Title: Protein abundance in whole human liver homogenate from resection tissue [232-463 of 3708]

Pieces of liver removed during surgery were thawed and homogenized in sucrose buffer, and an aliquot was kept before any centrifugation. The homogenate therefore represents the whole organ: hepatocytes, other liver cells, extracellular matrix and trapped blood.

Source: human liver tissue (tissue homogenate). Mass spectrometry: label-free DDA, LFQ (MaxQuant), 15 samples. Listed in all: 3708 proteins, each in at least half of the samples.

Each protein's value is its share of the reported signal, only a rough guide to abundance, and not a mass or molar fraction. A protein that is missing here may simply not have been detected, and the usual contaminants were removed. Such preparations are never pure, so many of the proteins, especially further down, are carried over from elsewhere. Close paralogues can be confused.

Rank,Gene name,Accession,Protein name,Share (%),Seen in,Known location
232,SHMT2,P34897,"Serine hydroxymethyltransferase, mitochondrial",0.093,15/15,mitochondrion and cytoplasm
233,GLDC,P23378,"Glycine dehydrogenase (decarboxylating), mitochondrial",0.093,15/15,mitochondrion
234,HSD17B10,Q99714,3-hydroxyacyl-CoA dehydrogenase type-2,0.092,15/15,mitochondrion
235,CYP1A2,P05177,Cytochrome P450 1A2,0.092,15/15,endoplasmic reticulum and microsome membrane
236,AHCY,P23526,Adenosylhomocysteinase,0.091,15/15,cytoplasm and melanosome
237,HSPB1,P04792,Heat shock protein beta-1,0.091,15/15,cytoplasm and nucleus
238,HBD,P02042,Hemoglobin subunit delta,0.09,15/15,
239,BDH1,Q02338,"D-beta-hydroxybutyrate dehydrogenase, mitochondrial",0.089,15/15,mitochondrion
240,IGHA1,P01876,Immunoglobulin heavy constant alpha 1,0.089,15/15,secreted and cell membrane
241,CRYL1,Q9Y2S2,Lambda-crystallin homolog,0.089,15/15,cytoplasm
242,HSP90AB1,P08238,Heat shock protein HSP 90-beta,0.088,15/15,cytoplasm and melanosome
243,ACOX2,Q99424,Peroxisomal acyl-coenzyme A oxidase 2,0.087,15/15,peroxisome
244,PSME1,Q06323,Proteasome activator complex subunit 1,0.087,15/15,
245,UGT2B4,P06133,UDP-glucuronosyltransferase 2B4,0.087,15/15,endoplasmic reticulum
246,FMO5,P49326,Flavin-containing monooxygenase 5,0.086,15/15,microsome membrane and endoplasmic reticulum
247,ACO2,Q99798,"Aconitate hydratase, mitochondrial",0.085,15/15,mitochondrion
248,PBLD,P30039,Phenazine biosynthesis-like domain-containing protein,0.085,15/15,
249,ALDH9A1,P49189,4-trimethylaminobutyraldehyde dehydrogenase,0.084,15/15,cytoplasm and cytosol
250,UPB1,Q9UBR1,Beta-ureidopropionase,0.084,15/15,cytoplasm
251,TKT,P29401,Transketolase,0.082,15/15,
252,PGAM1,P18669,Phosphoglycerate mutase 1,0.081,15/15,
253,COL6A1,P12109,Collagen alpha-1(VI) chain,0.081,15/15,secreted and extracellular space
254,SND1,Q7KZF4,Staphylococcal nuclease domain-containing protein 1,0.081,15/15,cytoplasm and nucleus
255,HIBCH,Q6NVY1,"3-hydroxyisobutyryl-CoA hydrolase, mitochondrial",0.08,15/15,mitochondrion
256,PARK7,Q99497,Parkinson disease protein 7,0.08,15/15,cell membrane and cytoplasm
257,GALK1,P51570,Galactokinase,0.079,15/15,
258,S100A9,P06702,Protein S100-A9,0.079,15/15,secreted and cytoplasm
259,TMT1A,Q9H8H3,Thiol S-methyltransferase TMT1A,0.079,15/15,lipid droplet and endoplasmic reticulum
260,UROC1,Q96N76,Urocanate hydratase,0.079,15/15,
261,GBE1,Q04446,"1,4-alpha-glucan-branching enzyme",0.079,15/15,
262,VDAC1,P21796,Non-selective voltage-gated ion channel VDAC1,0.078,15/15,mitochondrion and cell membrane
263,ALAD,P13716,Delta-aminolevulinic acid dehydratase,0.078,15/15,cytoplasm and cytosol
264,NAPRT,Q6XQN6,Nicotinate phosphoribosyltransferase,0.078,15/15,cytoplasm and cytosol
265,CYP4A11,Q02928,Cytochrome P450 4A11,0.078,15/15,endoplasmic reticulum and microsome membrane
266,UBA1,P22314,Ubiquitin-like modifier-activating enzyme 1,0.077,15/15,cytoplasm and mitochondrion
267,CES2,O00748,Cocaine esterase,0.076,15/15,endoplasmic reticulum
268,UGDH,O60701,UDP-glucose 6-dehydrogenase,0.076,15/15,
269,HNRNPA2B1,P22626,Heterogeneous nuclear ribonucleoproteins A2/B1,0.076,15/15,nucleus and nucleoplasm
270,MOV10,Q9HCE1,Helicase MOV-10,0.076,15/15,cytoplasm and p-body
271,TPM3,P06753,Tropomyosin alpha-3 chain,0.076,15/15,cytoplasm and cytoskeleton
272,NNMT,P40261,Nicotinamide N-methyltransferase,0.076,15/15,cytoplasm
273,NIPSNAP1,Q9BPW8,Protein NipSnap homolog 1,0.075,15/15,mitochondrion
274,PAH,P00439,Phenylalanine-4-hydroxylase,0.075,15/15,
275,QDPR,P09417,Dihydropteridine reductase,0.075,15/15,
276,ETFDH,Q16134,"Electron transfer flavoprotein-ubiquinone oxidoreductase, mitochondrial",0.074,15/15,mitochondrion
277,YWHAZ,P63104,14-3-3 protein zeta/delta,0.074,15/15,cytoplasm and melanosome
278,MDH1,P40925,"Malate dehydrogenase, cytoplasmic",0.074,15/15,cytoplasm and cytosol
279,ALDH3A2,P51648,Aldehyde dehydrogenase family 3 member A2,0.073,15/15,microsome membrane and endoplasmic reticulum
280,HSPG2,P98160,Basement membrane-specific heparan sulfate proteoglycan core protein,0.073,15/15,secreted and extracellular space
281,EEF1G,P26641,Elongation factor 1-gamma,0.072,15/15,
282,HSD11B1,P28845,11-beta-hydroxysteroid dehydrogenase 1,0.072,15/15,endoplasmic reticulum
283,CYB5R3,P00387,NADH-cytochrome b5 reductase 3,0.072,15/15,endoplasmic reticulum and mitochondrion
284,SDHA,P31040,"Succinate dehydrogenase [ubiquinone] flavoprotein subunit, mitochondrial",0.071,15/15,mitochondrion
285,SLC27A2,O14975,Long-chain fatty acid transport protein 2,0.071,15/15,endoplasmic reticulum and peroxisome
286,HSPA1B/HSPA1A,P0DMV9,Heat shock 70 kDa protein 1B,0.071,15/15,cytoplasm and cytoskeleton
287,APOE,P02649,Apolipoprotein E,0.07,15/15,secreted and extracellular space
288,PGD,P52209,"6-phosphogluconate dehydrogenase, decarboxylating",0.07,15/15,cytoplasm
289,CFL1,P23528,Cofilin-1,0.07,15/15,nucleus and cytoplasm
290,IVD,P26440,"Isovaleryl-CoA dehydrogenase, mitochondrial",0.07,15/15,mitochondrion
291,ACOT1,Q86TX2,Acyl-coenzyme A thioesterase 1,0.07,15/15,cytoplasm and cytosol
292,MAOA,P21397,Amine oxidase [flavin-containing] A,0.069,15/15,mitochondrion
293,TALDO1,P37837,Transaldolase,0.069,15/15,nucleus and cytoplasm
294,UQCRC2,P22695,"Cytochrome b-c1 complex subunit 2, mitochondrial",0.069,15/15,mitochondrion
295,TXN,P10599,Thioredoxin,0.068,15/15,nucleus and cytoplasm
296,ECI1,P42126,"Enoyl-CoA delta isomerase 1, mitochondrial",0.068,15/15,mitochondrion
297,SLC2A2,P11168,"Solute carrier family 2, facilitated glucose transporter member 2",0.067,15/15,cell membrane
298,AKR1D1,P51857,Aldo-keto reductase family 1 member D1,0.067,15/15,cytoplasm
299,RPS3,P23396,Small ribosomal subunit protein uS3,0.066,15/15,cytoplasm and nucleus
300,AK2,P54819,"Adenylate kinase 2, mitochondrial",0.065,15/15,mitochondrion
301,HMGCL,P35914,"Hydroxymethylglutaryl-CoA lyase, mitochondrial",0.064,15/15,mitochondrion and peroxisome
302,MTCH2,Q9Y6C9,Mitochondrial carrier homolog 2,0.064,15/15,mitochondrion
303,SLC25A1,P53007,"Tricarboxylate transport protein, mitochondrial",0.064,15/15,mitochondrion
304,AGMAT,Q9BSE5,"Guanidino acid hydrolase, mitochondrial",0.063,15/15,mitochondrion
305,PRDX4,Q13162,Peroxiredoxin-4,0.063,15/15,cytoplasm and endoplasmic reticulum
306,HNRNPK,P61978,Heterogeneous nuclear ribonucleoprotein K,0.062,15/15,cytoplasm and nucleus
307,RPS3A,P61247,Small ribosomal subunit protein eS1,0.062,15/15,cytoplasm and nucleus
308,ACTN1,P12814,Alpha-actinin-1,0.062,15/15,cytoplasm and cytoskeleton
309,BAAT,Q14032,Bile acid-CoA:amino acid N-acyltransferase,0.062,15/15,cytoplasm and cytosol
310,ACOX1,Q15067,Peroxisomal acyl-coenzyme A oxidase 1,0.061,15/15,peroxisome
311,HYOU1,Q9Y4L1,Hypoxia up-regulated protein 1,0.061,15/15,endoplasmic reticulum
312,PSME2,Q9UL46,Proteasome activator complex subunit 2,0.061,15/15,
313,MMUT,P22033,"Methylmalonyl-CoA mutase, mitochondrial",0.06,15/15,mitochondrion and cytoplasm
314,ACAT2,Q9BWD1,"Acetyl-CoA acetyltransferase, cytosolic",0.06,15/15,cytoplasm and cytosol
315,ATP5F1C,P36542,"ATP synthase F(1) complex subunit gamma, mitochondrial",0.06,15/15,mitochondrion
316,ESD,P10768,S-formylglutathione hydrolase,0.059,15/15,cytoplasm and cytoplasmic vesicle
317,MTARC2,Q969Z3,Mitochondrial amidoxime reducing component 2,0.058,15/15,mitochondrion and peroxisome
318,UGT2B10,P36537,UDP-glucuronosyltransferase 2B10,0.058,15/15,microsome membrane and endoplasmic reticulum
319,NME2,P22392,Nucleoside diphosphate kinase B,0.058,15/15,cytoplasm and cell projection
320,RPL4,P36578,Large ribosomal subunit protein uL4,0.058,15/15,cytoplasm
321,H1-0,P07305,Histone H1.0,0.057,15/15,nucleus and chromosome
322,FLNA,P21333,Filamin-A,0.057,15/15,cytoplasm and cell cortex
323,ANXA2/ANXA2P2,P07355,Annexin A2,0.057,15/15,secreted and extracellular space
324,CBS,P35520,Cystathionine beta-synthase,0.057,15/15,cytoplasm and nucleus
325,TUFM,P49411,"Elongation factor Tu, mitochondrial",0.057,15/15,mitochondrion
326,RTN4,Q9NQC3,Reticulon-4,0.057,15/15,endoplasmic reticulum and cell membrane
327,ASPDH,A6ND91,Aspartate dehydrogenase domain-containing protein,0.056,15/15,
328,PIPOX,Q9P0Z9,Peroxisomal sarcosine oxidase,0.056,15/15,peroxisome
329,RPSA,P08865,Small ribosomal subunit protein uS2,0.056,15/15,cell membrane and cytoplasm
330,VCL,P18206,Vinculin,0.056,15/15,cell membrane and cell junction
331,GYS2,P54840,"Glycogen [starch] synthase, liver",0.056,15/15,
332,ATP5PD,O75947,"ATP synthase peripheral stalk subunit d, mitochondrial",0.056,15/15,mitochondrion
333,ATP5PB,P24539,"ATP synthase peripheral stalk subunit b, mitochondrial",0.056,15/15,mitochondrion
334,HAGH,Q16775,"Hydroxyacylglutathione hydrolase, mitochondrial",0.055,15/15,mitochondrion and cytoplasm
335,UQCRC1,P31930,"Cytochrome b-c1 complex subunit 1, mitochondrial",0.055,15/15,mitochondrion
336,PRKCSH,P14314,Glucosidase 2 subunit beta,0.055,15/15,endoplasmic reticulum
337,CYP27A1,Q02318,"Sterol 26-hydroxylase, mitochondrial",0.055,15/15,mitochondrion
338,ENO3,P13929,Beta-enolase,0.055,15/15,cytoplasm
339,GNMT,Q14749,Glycine N-methyltransferase,0.055,15/15,cytoplasm
340,LRPPRC,P42704,"Leucine-rich PPR motif-containing protein, mitochondrial",0.055,15/15,mitochondrion and nucleus
341,AK4,P27144,"Adenylate kinase 4, mitochondrial",0.055,15/15,mitochondrion
342,CTH,P32929,Cystathionine gamma-lyase,0.054,15/15,cytoplasm
343,DYNC1H1,Q14204,Cytoplasmic dynein 1 heavy chain 1,0.054,15/15,cytoplasm and cytoskeleton
344,EIF4A1,P60842,Eukaryotic initiation factor 4A-I,0.053,15/15,cytoplasm and perinuclear region
345,RPL3,P39023,Large ribosomal subunit protein uL3,0.053,15/15,nucleus and nucleolus
346,ATP5PO,P48047,"ATP synthase peripheral stalk subunit OSCP, mitochondrial",0.053,15/15,mitochondrion
347,PSAT1,Q9Y617,Phosphoserine aminotransferase,0.052,15/15,
348,MGST1,P10620,Microsomal glutathione S-transferase 1,0.052,15/15,endoplasmic reticulum and mitochondrion
349,ALDOA,P04075,Fructose-bisphosphate aldolase A,0.052,15/15,cytoplasm and myofibril
350,RPLP0,P05388,Large ribosomal subunit protein uL10,0.052,15/15,nucleus and cytoplasm
351,DDI2,Q5TDH0,Protein DDI1 homolog 2,0.052,15/15,cytoplasm and cytosol
352,PSMA1,P25786,Proteasome subunit alpha type-1,0.052,15/15,cytoplasm and nucleus
353,APMAP,Q9HDC9,Adipocyte plasma membrane-associated protein,0.051,15/15,membrane
354,HNRNPM,P52272,Heterogeneous nuclear ribonucleoprotein M,0.051,15/15,nucleus and nucleolus
355,CPT2,P23786,"Carnitine O-palmitoyltransferase 2, mitochondrial",0.051,15/15,mitochondrion
356,ATP1A1,P05023,Sodium/potassium-transporting ATPase subunit alpha-1,0.051,15/15,cell membrane and basolateral cell membrane
357,PLS3,P13797,Plastin-3,0.051,15/15,cytoplasm
358,NIT2,Q9NQR4,Omega-amidase NIT2,0.051,15/15,cytoplasm
359,HINT1,P49773,Adenosine 5'-monophosphoramidase HINT1,0.051,15/15,cytoplasm and nucleus
360,STOM,P27105,Stomatin,0.05,15/15,cell membrane and cytoplasm
361,RPS9,P46781,Small ribosomal subunit protein uS4,0.05,15/15,cytoplasm and nucleus
362,COX4I1,P13073,"Cytochrome c oxidase subunit 4 isoform 1, mitochondrial",0.05,15/15,mitochondrion
363,ERP29,P30040,Endoplasmic reticulum resident protein 29,0.05,15/15,endoplasmic reticulum and melanosome
364,SLC25A3,Q00325,Solute carrier family 25 member 3,0.05,15/15,mitochondrion
365,ECI2,O75521,Enoyl-CoA delta isomerase 2,0.05,15/15,mitochondrion and peroxisome
366,XDH,P47989,Xanthine dehydrogenase/oxidase,0.05,15/15,cytoplasm and peroxisome
367,SEC14L2,O76054,SEC14-like protein 2,0.05,15/15,cytoplasm and nucleus
368,PFKL,P17858,"ATP-dependent 6-phosphofructokinase, liver type",0.05,15/15,cytoplasm
369,GSTK1,Q9Y2Q3,Glutathione S-transferase kappa 1,0.05,15/15,peroxisome
370,NCL,P19338,Nucleolin,0.049,15/15,nucleus and nucleolus
371,SLC4A1,P02730,Band 3 anion transport protein,0.049,15/15,cell membrane and basolateral cell membrane
372,ABCD3,P28288,ATP-binding cassette sub-family D member 3,0.049,15/15,peroxisome
373,DLD,P09622,"Dihydrolipoyl dehydrogenase, mitochondrial",0.048,15/15,mitochondrion and nucleus
374,TYMP,P19971,Thymidine phosphorylase,0.048,15/15,
375,AADAC,P22760,Arylacetamide deacetylase,0.048,15/15,endoplasmic reticulum and microsome membrane
376,MYH10,P35580,Myosin-10,0.048,15/15,cell projection and lamellipodium
377,HRG,P04196,Histidine-rich glycoprotein,0.048,15/15,secreted
378,CYP2D6,P10635,Cytochrome P450 2D6,0.048,15/15,endoplasmic reticulum and microsome membrane
379,RPS4X,P62701,"Small ribosomal subunit protein eS4, X isoform",0.048,15/15,cytoplasm and nucleus
380,H6PD,O95479,GDH/6PGL endoplasmic bifunctional protein,0.048,15/15,endoplasmic reticulum
381,CMPK1,P30085,UMP-CMP kinase,0.048,15/15,nucleus and cytoplasm
382,PCBD1,P61457,Pterin-4-alpha-carbinolamine dehydratase,0.048,15/15,cytoplasm and nucleus
383,HDLBP,Q00341,Vigilin,0.047,15/15,cytoplasm and nucleus
384,NPM1,P06748,Nucleophosmin,0.047,15/15,nucleus and nucleolus
385,STT3A,P46977,Dolichyl-diphosphooligosaccharide--protein glycosyltransferase subunit STT3A,0.047,15/15,endoplasmic reticulum
386,PNPO,Q9NVS9,Pyridoxine-5'-phosphate oxidase,0.047,15/15,
387,PRDX5,P30044,"Peroxiredoxin-5, mitochondrial",0.046,15/15,mitochondrion and cytoplasm
388,GSTM1,P09488,Glutathione S-transferase Mu 1,0.046,14/15,cytoplasm
389,LMAN1,P49257,Protein ERGIC-53,0.046,15/15,endoplasmic reticulum and Golgi
390,YWHAG,P61981,14-3-3 protein gamma,0.046,15/15,cytoplasm and cytosol
391,PPIA,P62937,Peptidyl-prolyl cis-trans isomerase A,0.046,15/15,cytoplasm and secreted
392,GATD3,P0DPI2,"Glutamine amidotransferase-like class 1 domain-containing protein 3, mitochondrial",0.045,15/15,mitochondrion
393,SERPINC1,P01008,Antithrombin-III,0.045,15/15,secreted and extracellular space
394,RPL13,P26373,Large ribosomal subunit protein eL13,0.045,15/15,cytoplasm
395,AASS,Q9UDR5,"Alpha-aminoadipic semialdehyde synthase, mitochondrial",0.045,15/15,mitochondrion
396,RAD23B,P54727,UV excision repair protein RAD23 homolog B,0.044,15/15,nucleus and cytoplasm
397,AK3,Q9UIJ7,"GTP:AMP phosphotransferase AK3, mitochondrial",0.044,15/15,mitochondrion
398,RPL7A,P62424,Large ribosomal subunit protein eL8,0.044,15/15,cytoplasm
399,PSMA7,O14818,Proteasome subunit alpha type-7,0.044,15/15,cytoplasm and nucleus
400,CCT2,P78371,T-complex protein 1 subunit beta,0.044,15/15,cytoplasm
401,DDOST,P39656,Dolichyl-diphosphooligosaccharide--protein glycosyltransferase 48 kDa subunit,0.044,15/15,endoplasmic reticulum
402,COL6A2,P12110,Collagen alpha-2(VI) chain,0.044,15/15,secreted and extracellular space
403,S100A8,P05109,Protein S100-A8,0.043,15/15,secreted and cytoplasm
404,COPA,P53621,Coatomer subunit alpha,0.043,15/15,cytoplasm and Golgi
405,QPRT,Q15274,Nicotinate-nucleotide pyrophosphorylase [carboxylating],0.043,15/15,
406,COMT,P21964,Catechol O-methyltransferase,0.043,15/15,cytoplasm and cell membrane
407,EIF5A/EIF5AL1,P63241,Eukaryotic translation initiation factor 5A-1,0.043,15/15,cytoplasm and nucleus
408,LSS,P48449,Lanosterol synthase,0.042,15/15,endoplasmic reticulum
409,RPL7,P18124,Large ribosomal subunit protein uL30,0.042,15/15,cytoplasm
410,CAP1,Q01518,Adenylyl cyclase-associated protein 1,0.042,15/15,cell membrane
411,MCCC2,Q9HCC0,"Methylcrotonoyl-CoA carboxylase beta chain, mitochondrial",0.042,15/15,mitochondrion
412,ACOT13,Q9NPJ3,Acyl-coenzyme A thioesterase 13,0.042,15/15,cytoplasm and cytosol
413,HIBADH,P31937,"3-hydroxyisobutyrate dehydrogenase, mitochondrial",0.042,15/15,mitochondrion
414,BHMT2,Q9H2M3,S-methylmethionine--homocysteine S-methyltransferase BHMT2,0.042,15/15,
415,RGN,Q15493,Regucalcin,0.041,15/15,cytoplasm
416,SFXN1,Q9H9B4,Sideroflexin-1,0.041,15/15,mitochondrion
417,TUBB,P07437,Tubulin beta chain,0.041,15/15,cytoplasm and cytoskeleton
418,LCP1,P13796,Plastin-2,0.041,15/15,cytoplasm and cytoskeleton
419,PRDX3,P30048,"Thioredoxin-dependent peroxide reductase, mitochondrial",0.041,15/15,mitochondrion and cytoplasm
420,SUCLG1,P53597,"Succinate--CoA ligase [ADP/GDP-forming] subunit alpha, mitochondrial",0.041,15/15,mitochondrion
421,AARS1,P49588,"Alanine--tRNA ligase, cytoplasmic",0.041,15/15,cytoplasm and nucleus
422,IMMT,Q16891,MICOS complex subunit MIC60,0.04,15/15,mitochondrion
423,HSDL2,Q6YN16,Hydroxysteroid dehydrogenase-like protein 2,0.04,15/15,peroxisome and mitochondrion
424,RPL6,Q02878,Large ribosomal subunit protein eL6,0.04,15/15,cytoplasm and cytosol
425,ECHDC2,Q86YB7,"Enoyl-CoA hydratase domain-containing protein 2, mitochondrial",0.04,15/15,mitochondrion
426,CTNNA1,P35221,Catenin alpha-1,0.04,15/15,cytoplasm and cytoskeleton
427,WDR1,O75083,WD repeat-containing protein 1,0.04,15/15,cytoplasm and cytoskeleton
428,ACAD11,Q709F0,Acyl-CoA dehydrogenase family member 11,0.04,15/15,peroxisome and mitochondrion
429,RPS2,P15880,Small ribosomal subunit protein uS5,0.04,15/15,cytoplasm and nucleus
430,NDRG2,Q9UN36,Protein NDRG2,0.04,15/15,cytoplasm and perinuclear region
431,OPLAH,O14841,5-oxoprolinase,0.04,15/15,cytoplasm and cytosol
432,ORM1,P02763,Alpha-1-acid glycoprotein 1,0.039,15/15,secreted
433,HNRNPA1/HNRNPA1L2,P09651,Heterogeneous nuclear ribonucleoprotein A1,0.039,15/15,nucleus and cytoplasm
434,ARHGDIA,P52565,Rho GDP-dissociation inhibitor 1,0.039,15/15,cytoplasm
435,ENTPD5,O75356,Nucleoside diphosphate phosphatase ENTPD5,0.039,15/15,endoplasmic reticulum and secreted
436,IGKV3-11,A0A087WZW8,,0.039,15/15,
437,RPS18,P62269,Small ribosomal subunit protein uS13,0.039,15/15,cytoplasm
438,SDHB,P21912,"Succinate dehydrogenase [ubiquinone] iron-sulfur subunit, mitochondrial",0.039,15/15,mitochondrion
439,YWHAB,P31946,14-3-3 protein beta/alpha,0.039,15/15,cytoplasm and melanosome
440,CRAT,P43155,Carnitine O-acetyltransferase,0.039,15/15,endoplasmic reticulum and peroxisome
441,PCYOX1,Q9UHG3,Prenylcysteine oxidase 1,0.039,15/15,lysosome
442,REEP6,Q96HR9,Receptor expression-enhancing protein 6,0.039,15/15,endoplasmic reticulum and cytoplasmic vesicle
443,NAMPT,P43490,Nicotinamide phosphoribosyltransferase,0.039,15/15,nucleus and cytoplasm
444,RPS8,P62241,Small ribosomal subunit protein eS8,0.039,15/15,cytoplasm and membrane
445,PCCA,P05165,"Propionyl-CoA carboxylase alpha chain, mitochondrial",0.039,15/15,mitochondrion
446,ARF1/ARF3,P84077,ADP-ribosylation factor 1,0.038,15/15,Golgi and synapse
447,NDUFS1,P28331,"NADH-ubiquinone oxidoreductase 75 kDa subunit, mitochondrial",0.038,15/15,mitochondrion
448,GALE,Q14376,UDP-glucose 4-epimerase,0.038,15/15,
449,PGRMC1,O00264,Membrane-associated progesterone receptor component 1,0.038,15/15,microsome membrane and smooth endoplasmic reticulum membrane
450,RPL18,Q07020,Large ribosomal subunit protein eL18,0.037,15/15,cytoplasm and cytosol
451,RACK1,P63244,Small ribosomal subunit protein RACK1,0.037,15/15,cell membrane and cytoplasm
452,PON1,P27169,Serum paraoxonase/arylesterase 1,0.037,15/15,secreted and extracellular space
453,VTN,P04004,Vitronectin,0.037,15/15,secreted and extracellular space
454,PSMA3,P25788,Proteasome subunit alpha type-3,0.037,15/15,cytoplasm and nucleus
455,PSAP,P07602,Prosaposin,0.037,15/15,lysosome and secreted
456,PPID,Q08752,Peptidyl-prolyl cis-trans isomerase D,0.037,15/15,cytoplasm and nucleus
457,RPS11,P62280,Small ribosomal subunit protein uS17,0.036,15/15,cytoplasm and nucleus
458,APEH,P13798,Acylamino-acid-releasing enzyme,0.036,15/15,cytoplasm
459,MYO1B,O43795,Unconventional myosin-Ib,0.036,15/15,
460,GSTZ1,O43708,Maleylacetoacetate isomerase,0.036,15/15,cytoplasm
461,ATP2A2,P16615,Sarcoplasmic/endoplasmic reticulum calcium ATPase 2,0.036,15/15,endoplasmic reticulum and sarcoplasmic reticulum membrane
462,RPS7,P62081,Small ribosomal subunit protein eS7,0.036,15/15,cytoplasm and cytoskeleton
463,PABPC1/PABPC3,P11940,Polyadenylate-binding protein 1,0.036,15/15,cytoplasm and stress granule